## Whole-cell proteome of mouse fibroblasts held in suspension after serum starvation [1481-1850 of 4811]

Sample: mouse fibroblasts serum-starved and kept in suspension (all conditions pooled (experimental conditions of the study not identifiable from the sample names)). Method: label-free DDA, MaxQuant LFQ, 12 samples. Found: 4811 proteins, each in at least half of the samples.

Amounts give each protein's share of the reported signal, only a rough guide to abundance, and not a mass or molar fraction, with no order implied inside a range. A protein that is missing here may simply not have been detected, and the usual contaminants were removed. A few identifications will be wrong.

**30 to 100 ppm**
Aacs; Ablim1; Acbd3; Acsl3; Acsl5; Adrm1; Afg3l2; Ago2; Aif1l; Akap1; Akr1b8; Aldh3a2; Aldh7a1; Aldh9a1; Alg2; Anapc1; Ankrd17; Ano6; Anpep; Anxa11; Ap1m1; Ap3b1; Ap3d1; Apeh; Aqr; Arglu1; Arid1a; Arl8b.
Armc10; Ash2l; Asph; Aspscr1; Atf7; Atp6v0d1; Atp6v1e1; B2m; Baiap2l1; Basp1; Bcat2; Bcl2l13; Bin1; Blvra; Bms1; Brd2; Bysl; C3; Capn1; Carm1; Cbx1; Ccdc12; Cd2ap; Cd44; Cdc16; Cdk11b; Cdkn2a; Cebpb.
Cebpz; Cfdp1; Chaf1b; Chtf18; Clint1; Clns1a; Clpp; Clptm1; Cnot9; Cnpy4; Cops8; Cotl1; Cox17; Cpsf3; Cpt2; Crk; Crnkl1; Cstf1; Ctcf; Ctnnbl1; Ctr9; Cul3; Cux1; Cwc22; Cyp51a1; Cyrib; Dcaf13; Dcakd.
Dclk1; Ddx20; Ddx50; Ddx56; Decr1; Dhrs1; Dnajc10; Dnajc2; Dnm1; Drg2; Ebp; Echdc2; Edf1; Egfr; Eif2ak2; Eif2b1; Eif2b2; Eif2b4; Elac2; Elovl1; Emg1; Enah; Epb41l1; Epb41l3; Epha2; Eps15l1; Erlin1; Esyt2.
Fabp5; Fads1; Far1; Fermt2; Fkbp1a; Fkbp8; Fkbp9; Flot2; Fmr1; Gatad2a; Gemin5; Gfus; Gmds; Gna11; Gnl1; Grsf1; Gtpbp1; H2-K1; Hdac2; Hdgfl2; Hmbs; Hmgn5; Hmox1; Hnrnph3; Hsbp1; Hspa14; Hypk; Idi1.
Ifit1; Inf2; Ipo11; Itga3; Kdm1a; Kif2a; Krr1; Lamc1; Lamtor5; Las1l; Lin7c; Lox; Lrrfip1; Lrriq3; Lsm3; Lsm8; Luc7l; Macroh2a2; Mad1l1; Mad2l1; Map1s; Micall2; Mphosph10; Mpp1; Mrpl11; Mrpl39; Mrpl46; Mrps17.
Mrps27; Mrps30; Mrps35; Mrps6; Mtch1; Mtx1; Myl12b/Myl9; Myo18a; Myo5a; Naa10; Ncam1; Ncln; Ncor2; Ndufa13; Ndufc2; Ndufs6; Ndufs7; Nelfb; Nfib; Nfkb2; Nfs1; Nipbl; Nisch; Nit2; Nln; Nmral1; Noc2l; Nol10.
Nol11; Nol9; Nop10; Nop9; Npc2; Nrbp1; Nrdc; Nsdhl; Nudcd1; Nufip2; Nup43; Nup58; Nvl; Oas1a; Ociad1; Osbp; P3h1; P3h2; Pafah1b3; Pak1ip1; Palm; Papss1; Pclaf; Pdcd6; Pdhx; Pdlim5; Pdlim7; Pex14.
Pfdn2; Pfkp; Pgam5; Pgp; Pgrmc2; Phf5a; Phip; Pigs; Pin1; Pitpna; Pitpnb; Pkn2; Plin2; Pno1; Pnpt1; Pofut1; Pold1; Polr2c; Polr2h; Polr2m; Ppat; Ppih; Ppp1cc; Ppp1r10; Ppp1r7; Ppp6r3; Prim1; Prkaa1.
Prkar2a; Prkca; Prps1; Prpsap1; Ptges2; Ptgr1; Ptpa; Ptpn1; Ptpn23; Pxn; Pycr1; Rab18; Rab5a; Rad50; Rbfox2/Rbfox1; Rbm17; Rbm26; Rbms1; Rbp1; Rcl1; Rhot1; Rnmt; Rpap3; Rprd1b; Rps6ka3; Rrp1; Rrp1b; Rsf1.
Rttn; Samm50; Sardh; Sbds; Scaf11; Scamp3; Sdad1; Sec61g; Sec62; Senp3; Serpinb9; Sf3b6; Sfxn1; Sh3glb1; Sin3a; Slc12a2; Slc16a1; Slc38a2; Slc7a1; Slc7a5; Slk; Sltm; Smarcb1; Smpdl3b; Snx2; Snx27; Specc1l; Spr.
Srpk1; Ssr1; Stk3; Strn; Stx12; Stxbp1; Supt6h; Surf4; Tagln; Tap1; Tapbp; Tbc1d15; Tbcd; Tbl1x; Tes; Tfg; Tfip11; Thoc1; Timeless; Timm9; Tm9sf3; Tm9sf4; Tmed10; Tmem214; Tomm20; Tpm2; Tra2a; Trim33.
Trnt1; Trrap; Tubg1/Tubg2; Twf2; Tyms; Uba3; Ube2k; Ube2z; Ufd1; Uqcr10; Uqcrq; Usp10; Usp15; Utp14a; Utp4; Utp6; Vamp3; Vbp1; Vps4b; Vwa5a; Vwa8; Wdr75; Wipi2; Wiz; Xab2; Xpo7; Xpot; Xrcc6.
Ylpm1; Ythdf2; Zc3h18; Zc3hav1; Znrd2; Zyg11b.